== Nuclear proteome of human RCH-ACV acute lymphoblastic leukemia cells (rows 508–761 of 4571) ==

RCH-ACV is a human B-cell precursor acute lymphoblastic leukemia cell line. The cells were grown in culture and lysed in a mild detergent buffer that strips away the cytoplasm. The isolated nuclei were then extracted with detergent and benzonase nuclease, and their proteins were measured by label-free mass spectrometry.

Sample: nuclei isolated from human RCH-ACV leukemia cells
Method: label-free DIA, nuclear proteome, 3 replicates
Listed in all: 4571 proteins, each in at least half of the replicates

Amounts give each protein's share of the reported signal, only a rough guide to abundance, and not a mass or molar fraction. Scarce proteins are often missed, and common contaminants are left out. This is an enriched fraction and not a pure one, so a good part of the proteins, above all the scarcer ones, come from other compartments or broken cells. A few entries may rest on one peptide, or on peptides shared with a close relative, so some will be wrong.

508. PPIL4 (Peptidyl-prolyl cis-trans isomerase-like 4) [Q8WUA2]: 0.03%
509. RFC4 (Replication factor C subunit 4) [P35249]: 0.03%
510. TIA1 (Cytotoxic granule associated RNA binding protein TIA1) [P31483]: 0.03%
511. LSM2 (U6 snRNA-associated Sm-like protein LSm2) [Q9Y333]: 0.03%
512. MAX (Protein max) [P61244]: 0.03%
513. C10orf67 (Uncharacterized protein C10orf67, mitochondrial) [Q8IYJ2]: 0.03%
514. NDUFB5 (NADH dehydrogenase [ubiquinone] 1 beta subcomplex subunit 5, mitochondrial) [O43674]: 0.03%
515. EIF5A (Eukaryotic translation initiation factor 5A-1) [P63241]: 0.03%
516. ZNF516 (Zinc finger protein 516) [Q92618]: 0.03%
517. SYMPK (Symplekin) [Q92797]: 0.03%
518. FARSB (Phenylalanine--tRNA ligase beta subunit) [Q9NSD9]: 0.03%
519. ZHX2 (Zinc fingers and homeoboxes protein 2) [Q9Y6X8]: 0.03%
520. DPF2 (Zinc finger protein ubi-d4) [Q92785]: 0.03%
521. POU2F1 (POU domain, class 2, transcription factor 1) [P14859]: 0.03%
522. NDUFB11 (NADH dehydrogenase [ubiquinone] 1 beta subcomplex subunit 11, mitochondrial) [Q9NX14]: 0.03%
523. EZR (Ezrin) [P15311]: 0.03%
524. ZEB2 (Zinc finger E-box-binding homeobox 2) [O60315]: 0.03%
525. EIF3L (Eukaryotic translation initiation factor 3 subunit L) [Q9Y262]: 0.029%
526. RFC1 (Replication factor C subunit 1) [P35251]: 0.029%
527. SAFB2 (Scaffold attachment factor B2) [Q14151]: 0.029%
528. ECH1 (Delta(3,5)-Delta(2,4)-dienoyl-CoA isomerase, mitochondrial) [Q13011]: 0.029%
529. GCN1 (Stalled ribosome sensor GCN1) [Q92616]: 0.029%
530. RB1 (Retinoblastoma-associated protein) [P06400]: 0.029%
531. QKI (KH domain-containing RNA-binding protein QKI) [Q96PU8]: 0.029%
532. OGT (UDP-N-acetylglucosamine--peptide N-acetylglucosaminyltransferase 110 kDa subunit) [O15294]: 0.029%
533. ERG (Transcriptional regulator ERG) [P11308]: 0.029%
534. XPO1 (Exportin-1) [O14980]: 0.029%
535. EIF3J (Eukaryotic translation initiation factor 3 subunit J) [O75822]: 0.029%
536. DHX16 (Pre-mRNA-splicing factor ATP-dependent RNA helicase DHX16) [O60231]: 0.029%
537. RFC3 (Replication factor C subunit 3) [P40938]: 0.029%
538. ATP5F1D (ATP synthase F(1) complex subunit delta, mitochondrial) [P30049]: 0.029%
539. CTNNBL1 (Beta-catenin-like protein 1) [Q8WYA6]: 0.029%
540. LUC7L2 (Putative RNA-binding protein Luc7-like 2) [Q9Y383]: 0.029%
541. ELF1 (ETS-related transcription factor Elf-1) [P32519]: 0.028%
542. LEF1 (Lymphoid enhancer-binding factor 1) [Q9UJU2]: 0.028%
543. NFYB (Nuclear transcription factor Y subunit beta) [P25208]: 0.028%
544. EIF2S3 (Eukaryotic translation initiation factor 2 subunit 3) [P41091]: 0.028%
545. NDUFB9 (NADH dehydrogenase [ubiquinone] 1 beta subcomplex subunit 9) [Q9Y6M9]: 0.028%
546. YWHAB (14-3-3 protein beta/alpha) [P31946]: 0.028%
547. UQCRFS1 (Cytochrome b-c1 complex subunit Rieske, mitochondrial) [P47985]: 0.028%
548. IRAG2 (Inositol 1,4,5-triphosphate receptor associated 2) [Q12912]: 0.028%
549. RFC2 (Replication factor C subunit 2) [P35250]: 0.028%
550. LSM3 (U6 snRNA-associated Sm-like protein LSm3) [P62310]: 0.028%
551. GPKOW (G-patch domain and KOW motifs-containing protein) [Q92917]: 0.028%
552. EIF3I (Eukaryotic translation initiation factor 3 subunit I) [Q13347]: 0.028%
553. CPSF2 (Cleavage and polyadenylation specificity factor subunit 2) [Q9P2I0]: 0.028%
554. KIFC1 (Kinesin-like protein KIFC1) [Q9BW19]: 0.028%
555. XRCC1 (DNA repair protein XRCC1) [P18887]: 0.028%
556. EIF2A (Eukaryotic translation initiation factor 2A) [Q9BY44]: 0.028%
557. TBC1D8B (TBC1 domain family member 8B) [Q0IIM8]: 0.028%
558. NCKAP1L (Nck-associated protein 1-like) [P55160]: 0.028%
559. WDR33 (pre-mRNA 3' end processing protein WDR33) [Q9C0J8]: 0.028%
560. FERMT3 (Fermitin family homolog 3) [Q86UX7]: 0.028%
561. RAD50 (DNA repair protein RAD50) [Q92878]: 0.028%
562. CKS1B (Cyclin-dependent kinases regulatory subunit 1) [P61024]: 0.028%
563. TFAP4 (Transcription factor AP-4) [Q01664]: 0.028%
564. ACLY (ATP-citrate synthase) [P53396]: 0.027%
565. TMEM109 (Voltage-gated monoatomic cation channel TMEM109) [Q9BVC6]: 0.027%
566. TBL1XR1 (F-box-like/WD repeat-containing protein TBL1XR1) [Q9BZK7]: 0.027%
567. YWHAQ (14-3-3 protein theta) [P27348]: 0.027%
568. EIF3K (Eukaryotic translation initiation factor 3 subunit K) [Q9UBQ5]: 0.027%
569. PKNOX1 (Homeobox protein PKNOX1) [P55347]: 0.027%
570. DAD1 (Dolichyl-diphosphooligosaccharide--protein glycosyltransferase subunit DAD1) [P61803]: 0.027%
571. YTHDF3 (YTH domain-containing family protein 3) [Q7Z739]: 0.027%
572. PPP1R8 (Nuclear inhibitor of protein phosphatase 1) [Q12972]: 0.027%
573. NUP54 (Nucleoporin p54) [Q7Z3B4]: 0.027%
574. NDUFA10 (NADH dehydrogenase [ubiquinone] 1 alpha subcomplex subunit 10, mitochondrial) [O95299]: 0.027%
575. NDUFV3 (NADH dehydrogenase [ubiquinone] flavoprotein 3, mitochondrial) [P56181]: 0.027%
576. RACK1 (Small ribosomal subunit protein RACK1) [P63244]: 0.026%
577. SMCHD1 (Structural maintenance of chromosomes flexible hinge domain-containing protein 1) [A6NHR9]: 0.026%
578. PPP1R10 (Serine/threonine-protein phosphatase 1 regulatory subunit 10) [Q96QC0]: 0.026%
579. IMPDH2 (Inosine-5'-monophosphate dehydrogenase 2) [P12268]: 0.026%
580. MRGBP (MRG/MORF4L-binding protein) [Q9NV56]: 0.026%
581. NDUFA7 (NADH dehydrogenase [ubiquinone] 1 alpha subcomplex subunit 7) [O95182]: 0.026%
582. PDLIM7 (PDZ and LIM domain protein 7) [Q9NR12]: 0.026%
583. KTN1 (Kinectin) [Q86UP2]: 0.026%
584. PLS3 (Plastin-3) [P13797]: 0.026%
585. CSNK2A1 (Casein kinase II subunit alpha) [P68400]: 0.026%
586. RBM5 (RNA-binding protein 5) [P52756]: 0.026%
587. BZW2 (eIF5-mimic protein 1) [Q9Y6E2]: 0.026%
588. RPA2 (Replication protein A 32 kDa subunit) [P15927]: 0.026%
589. BOD1L1 (Biorientation of chromosomes in cell division protein 1-like 1) [Q8NFC6]: 0.026%
590. EIF3E (Eukaryotic translation initiation factor 3 subunit E) [P60228]: 0.026%
591. ALKBH5 (RNA demethylase ALKBH5) [Q6P6C2]: 0.026%
592. THOC2 (THO complex subunit 2) [Q8NI27]: 0.026%
593. EIF3B (Eukaryotic translation initiation factor 3 subunit B) [P55884]: 0.026%
594. CPSF4 (Cleavage and polyadenylation specificity factor subunit 4) [O95639]: 0.026%
595. YWHAG (14-3-3 protein gamma) [P61981]: 0.025%
596. SAP130 (Histone deacetylase complex subunit SAP130) [Q9H0E3]: 0.025%
597. RBM17 (Splicing factor 45) [Q96I25]: 0.025%
598. ARL6IP5 (PRA1 family protein 3) [O75915]: 0.025%
599. SRSF11 (Serine/arginine-rich splicing factor 11) [Q05519]: 0.025%
600. RNF40 (E3 ubiquitin-protein ligase BRE1B) [O75150]: 0.025%
601. ZNF638 (Zinc finger protein 638) [Q14966]: 0.025%
602. DNAJC11 (DnaJ homolog subfamily C member 11) [Q9NVH1]: 0.025%
603. YWHAH (14-3-3 protein eta) [Q04917]: 0.025%
604. CDC73 (Parafibromin) [Q6P1J9]: 0.025%
605. SSR4 (Translocon-associated protein subunit delta) [P51571]: 0.025%
606. TXNL4A (Thioredoxin-like protein 4A) [P83876]: 0.025%
607. BRD3 (Bromodomain-containing protein 3) [Q15059]: 0.025%
608. POLR2A (DNA-directed RNA polymerase II subunit RPB1) [P24928]: 0.025%
609. CSNK2B (Casein kinase II subunit beta) [P67870]: 0.025%
610. RSRC2 (Arginine/serine-rich coiled-coil protein 2) [Q7L4I2]: 0.025%
611. TERF2 (Telomeric repeat-binding factor 2) [Q15554]: 0.025%
612. KIF4A (Chromosome-associated kinesin KIF4A) [O95239]: 0.025%
613. ATP5F1C (ATP synthase F(1) complex subunit gamma, mitochondrial) [P36542]: 0.025%
614. RNASEH2C (Ribonuclease H2 subunit C) [Q8TDP1]: 0.025%
615. RBM12 (RNA-binding protein 12) [Q9NTZ6]: 0.025%
616. ERP44 (Endoplasmic reticulum resident protein 44) [Q9BS26]: 0.025%
617. TRIM25 (E3 ubiquitin/ISG15 ligase TRIM25) [Q14258]: 0.024%
618. BYSL (Bystin) [Q13895]: 0.024%
619. BRD8 (Bromodomain-containing protein 8) [Q9H0E9]: 0.024%
620. PDAP1 (28 kDa heat- and acid-stable phosphoprotein) [Q13442]: 0.024%
621. SRP68 (Signal recognition particle subunit SRP68) [Q9UHB9]: 0.024%
622. RPLP0 (Large ribosomal subunit protein uL10) [P05388]: 0.024%
623. POLR1G (DNA-directed RNA polymerase I subunit RPA34) [O15446]: 0.024%
624. EIF4A2 (Eukaryotic initiation factor 4A-II) [Q14240]: 0.024%
625. HDLBP (Vigilin) [Q00341]: 0.024%
626. YME1L1 (ATP-dependent zinc metalloprotease YME1L1) [Q96TA2]: 0.024%
627. YARS1 (Tyrosine--tRNA ligase, cytoplasmic) [P54577]: 0.024%
628. SLC25A11 (Mitochondrial 2-oxoglutarate/malate carrier protein) [Q02978]: 0.024%
629. LSM8 (U6 snRNA-associated Sm-like protein LSm8) [O95777]: 0.024%
630. ADD1 (Alpha-adducin) [P35611]: 0.024%
631. LDHA (L-lactate dehydrogenase A chain) [P00338]: 0.024%
632. EIF3F (Eukaryotic translation initiation factor 3 subunit F) [O00303]: 0.024%
633. PBX1 (Pre-B-cell leukemia transcription factor 1) [P40424]: 0.024%
634. HIP1R (Huntingtin-interacting protein 1-related protein) [O75146]: 0.024%
635. HSPA14 (Heat shock 70 kDa protein 14) [Q0VDF9]: 0.024%
636. ATP5MG (ATP synthase F(0) complex subunit g, mitochondrial) [O75964]: 0.024%
637. ACAD9 (Complex I assembly factor ACAD9, mitochondrial) [Q9H845]: 0.024%
638. POGZ (Pogo transposable element with ZNF domain) [Q7Z3K3]: 0.024%
639. CUL5 (Cullin-5) [Q93034]: 0.024%
640. FARSA (Phenylalanine--tRNA ligase alpha subunit) [Q9Y285]: 0.024%
641. ZCCHC8 (Zinc finger CCHC domain-containing protein 8) [Q6NZY4]: 0.023%
642. NDUFB8 (NADH dehydrogenase [ubiquinone] 1 beta subcomplex subunit 8, mitochondrial) [O95169]: 0.023%
643. DOCK2 (Dedicator of cytokinesis protein 2) [Q92608]: 0.023%
644. KDM2A (Lysine-specific demethylase 2A) [Q9Y2K7]: 0.023%
645. EIF2S2 (Eukaryotic translation initiation factor 2 subunit 2) [P20042]: 0.023%
646. PPIH (Peptidyl-prolyl cis-trans isomerase H) [O43447]: 0.023%
647. CAPRIN1 (Caprin-1) [Q14444]: 0.023%
648. PNKP (Bifunctional polynucleotide phosphatase/kinase) [Q96T60]: 0.023%
649. UQCRH (Cytochrome b-c1 complex subunit 6, mitochondrial) [P07919]: 0.023%
650. CUTC (Copper homeostasis protein cutC homolog) [Q9NTM9]: 0.023%
651. PBRM1 (Protein polybromo-1) [Q86U86]: 0.023%
652. HADHA (Trifunctional enzyme subunit alpha, mitochondrial) [P40939]: 0.023%
653. VPS35 (Vacuolar protein sorting-associated protein 35) [Q96QK1]: 0.023%
654. XAB2 (Pre-mRNA-splicing factor SYF1) [Q9HCS7]: 0.023%
655. NPM3 (Nucleoplasmin-3) [O75607]: 0.023%
656. VCP (Transitional endoplasmic reticulum ATPase) [P55072]: 0.023%
657. DARS1 (Aspartate--tRNA ligase, cytoplasmic) [P14868]: 0.023%
658. RPS28 (Small ribosomal subunit protein eS28) [P62857]: 0.023%
659. NRF1 (Nuclear respiratory factor 1) [Q16656]: 0.023%
660. TOMM22 (Mitochondrial import receptor subunit TOM22 homolog) [Q9NS69]: 0.023%
661. NDUFV1 (NADH dehydrogenase [ubiquinone] flavoprotein 1, mitochondrial) [P49821]: 0.023%
662. PPP1CB (Serine/threonine-protein phosphatase PP1-beta catalytic subunit) [P62140]: 0.023%
663. EMC2 (ER membrane protein complex subunit 2) [Q15006]: 0.023%
664. SYNE3 (Nesprin-3) [Q6ZMZ3]: 0.023%
665. NUP93 (Nuclear pore complex protein Nup93) [Q8N1F7]: 0.023%
666. USP48 (Ubiquitin carboxyl-terminal hydrolase 48) [Q86UV5]: 0.023%
667. PRPF4B: 0.023%
668. PYCR1 (Pyrroline-5-carboxylate reductase 1, mitochondrial) [P32322]: 0.022%
669. ASH2L (Set1/Ash2 histone methyltransferase complex subunit ASH2) [Q9UBL3]: 0.022%
670. RPLP1 (Large ribosomal subunit protein P1) [P05386]: 0.022%
671. TP53BP1 (TP53-binding protein 1) [Q12888]: 0.022%
672. SEC61A1 (Protein transport protein Sec61 subunit alpha isoform 1) [P61619]: 0.022%
673. HSP90B1 (Endoplasmin) [P14625]: 0.022%
674. DYNC1LI1 (Cytoplasmic dynein 1 light intermediate chain 1) [Q9Y6G9]: 0.022%
675. AFG3L2 (Mitochondrial inner membrane m-AAA protease component AFG3L2) [Q9Y4W6]: 0.022%
676. RSF1 (Remodeling and spacing factor 1) [Q96T23]: 0.022%
677. BRD2 (Bromodomain-containing protein 2) [P25440]: 0.022%
678. MAD2L1 (Mitotic spindle assembly checkpoint protein MAD2A) [Q13257]: 0.022%
679. RBBP5 (Retinoblastoma-binding protein 5) [Q15291]: 0.022%
680. MYH10 (Myosin-10) [P35580]: 0.022%
681. INTS13 (Integrator complex subunit 13) [Q9NVM9]: 0.022%
682. EIF5B (Eukaryotic translation initiation factor 5B) [O60841]: 0.022%
683. ZC3H18 (Zinc finger CCCH domain-containing protein 18) [Q86VM9]: 0.022%
684. BAZ1A (Bromodomain adjacent to zinc finger domain protein 1A) [Q9NRL2]: 0.022%
685. ENAH (Protein enabled homolog) [Q8N8S7]: 0.022%
686. MTCH2 (Mitochondrial carrier homolog 2) [Q9Y6C9]: 0.022%
687. HNRNPUL1 (Heterogeneous nuclear ribonucleoprotein U-like protein 1) [Q9BUJ2]: 0.022%
688. ARGLU1 (Arginine and glutamate-rich protein 1) [Q9NWB6]: 0.022%
689. RNASEH2A (Ribonuclease H2 subunit A) [O75792]: 0.022%
690. MTCH1 (Mitochondrial carrier homolog 1) [Q9NZJ7]: 0.022%
691. NDUFA5 (NADH dehydrogenase [ubiquinone] 1 alpha subcomplex subunit 5) [Q16718]: 0.022%
692. HDGFL3 (Hepatoma-derived growth factor-related protein 3) [Q9Y3E1]: 0.022%
693. TIMM50 (Mitochondrial import inner membrane translocase subunit TIM50) [Q3ZCQ8]: 0.022%
694. MRTO4 (mRNA turnover protein 4 homolog) [Q9UKD2]: 0.022%
695. BRMS1 (Breast cancer metastasis-suppressor 1) [Q9HCU9]: 0.022%
696. NAP1L1 (Nucleosome assembly protein 1-like 1) [P55209]: 0.022%
697. USP3 (Ubiquitin carboxyl-terminal hydrolase 3) [Q9Y6I4]: 0.022%
698. SCCPDH (Saccharopine dehydrogenase-like oxidoreductase) [Q8NBX0]: 0.022%
699. GTF2F2 (General transcription factor IIF subunit 2) [P13984]: 0.022%
700. CHAF1B (Chromatin assembly factor 1 subunit B) [Q13112]: 0.022%
701. NELFA (Negative elongation factor A) [Q9H3P2]: 0.022%
702. DNAJB11 (DnaJ homolog subfamily B member 11) [Q9UBS4]: 0.021%
703. OCIAD1 (OCIA domain-containing protein 1) [Q9NX40]: 0.021%
704. SEC22B (Vesicle-trafficking protein SEC22b) [O75396]: 0.021%
705. ENO1 (Alpha-enolase) [P06733]: 0.021%
706. BCL7C (B-cell CLL/lymphoma 7 protein family member C) [Q8WUZ0]: 0.021%
707. RFC5 (Replication factor C subunit 5) [P40937]: 0.021%
708. PCNP (PEST proteolytic signal-containing nuclear protein) [Q8WW12]: 0.021%
709. PQBP1 (Polyglutamine-binding protein 1) [O60828]: 0.021%
710. GNB1 (Guanine nucleotide-binding protein G(I)/G(S)/G(T) subunit beta-1) [P62873]: 0.021%
711. MSN (Moesin) [P26038]: 0.021%
712. GLUD1 (Glutamate dehydrogenase 1, mitochondrial) [P00367]: 0.021%
713. CHAF1A (Chromatin assembly factor 1 subunit A) [Q13111]: 0.021%
714. CRNKL1 (Crooked neck-like protein 1) [Q9BZJ0]: 0.021%
715. SRRM2 (Serine/arginine repetitive matrix protein 2) [Q9UQ35]: 0.021%
716. MEF2C (Myocyte-specific enhancer factor 2C) [Q06413]: 0.021%
717. WIPF1 (WAS/WASL-interacting protein family member 1) [O43516]: 0.021%
718. NUP50 (Nuclear pore complex protein Nup50) [Q9UKX7]: 0.021%
719. YEATS4 (YEATS domain-containing protein 4) [O95619]: 0.021%
720. TRIR (Telomerase RNA component interacting RNase) [Q9BQ61]: 0.021%
721. SMPD4 (Sphingomyelin phosphodiesterase 4) [Q9NXE4]: 0.021%
722. COPA (Coatomer subunit alpha) [P53621]: 0.021%
723. EMD (Emerin) [P50402]: 0.02%
724. LDHB (L-lactate dehydrogenase B chain) [P07195]: 0.02%
725. SLIRP (SRA stem-loop-interacting RNA-binding protein, mitochondrial) [Q9GZT3]: 0.02%
726. SPTBN2 (Spectrin beta chain, non-erythrocytic 2) [O15020]: 0.02%
727. DDX3X (ATP-dependent RNA helicase DDX3X) [O00571]: 0.02%
728. ATXN2L (Ataxin-2-like protein) [Q8WWM7]: 0.02%
729. ZC3HAV1 (Zinc finger CCCH-type antiviral protein 1) [Q7Z2W4]: 0.02%
730. TRIM22 (E3 ubiquitin-protein ligase TRIM22) [Q8IYM9]: 0.02%
731. RABGAP1L: 0.02%
732. MACF1: 0.02%
733. MRE11 (Double-strand break repair protein MRE11) [P49959]: 0.02%
734. DMAP1 (DNA methyltransferase 1-associated protein 1) [Q9NPF5]: 0.02%
735. CCT4 (T-complex protein 1 subunit delta) [P50991]: 0.02%
736. OSTC (Oligosaccharyltransferase complex subunit OSTC) [Q9NRP0]: 0.02%
737. NDUFS4 (NADH dehydrogenase [ubiquinone] iron-sulfur protein 4, mitochondrial) [O43181]: 0.02%
738. BCAS2 (Pre-mRNA-splicing factor SPF27) [O75934]: 0.02%
739. GALNT2 (Polypeptide N-acetylgalactosaminyltransferase 2) [Q10471]: 0.02%
740. DNAJA3 (DnaJ homolog subfamily A member 3, mitochondrial) [Q96EY1]: 0.02%
741. CLIC4 (Chloride intracellular channel protein 4) [Q9Y696]: 0.02%
742. MT-CO3 (Cytochrome c oxidase subunit 3) [P00414]: 0.02%
743. CPSF3 (Cleavage and polyadenylation specificity factor subunit 3) [Q9UKF6]: 0.02%
744. VPS29 (Vacuolar protein sorting-associated protein 29) [Q9UBQ0]: 0.02%
745. WTAP (Pre-mRNA-splicing regulator WTAP) [Q15007]: 0.02%
746. NUP210 (Nuclear pore membrane glycoprotein 210) [Q8TEM1]: 0.02%
747. NELFE (Negative elongation factor E) [P18615]: 0.02%
748. WDR82 (WD repeat-containing protein 82) [Q6UXN9]: 0.02%
749. MAGT1 (Dolichyl-diphosphooligosaccharide--protein glycosyltransferase subunit MAGT1) [Q9H0U3]: 0.02%
750. LEMD3 (Inner nuclear membrane protein Man1) [Q9Y2U8]: 0.02%
751. EMC1 (ER membrane protein complex subunit 1) [Q8N766]: 0.02%
752. ABI1 (Abl interactor 1) [Q8IZP0]: 0.02%
753. POLE3 (DNA polymerase epsilon subunit 3) [Q9NRF9]: 0.02%
754. PABPC4 (Polyadenylate-binding protein 4) [Q13310]: 0.02%
755. SNRPC (U1 small nuclear ribonucleoprotein C) [P09234]: 0.02%
756. SFXN1 (Sideroflexin-1) [Q9H9B4]: 0.02%
757. CHD8 (Chromodomain-helicase-DNA-binding protein 8) [Q9HCK8]: 0.02%
758. LIG3 (DNA ligase 3) [P49916]: 0.02%
759. MORC2 (ATPase MORC2) [Q9Y6X9]: 0.019%
760. NUP62 (Nuclear pore glycoprotein p62) [P37198]: 0.019%
761. COX7A2L (Cytochrome c oxidase subunit 7A2-like, mitochondrial) [O14548]: 0.019%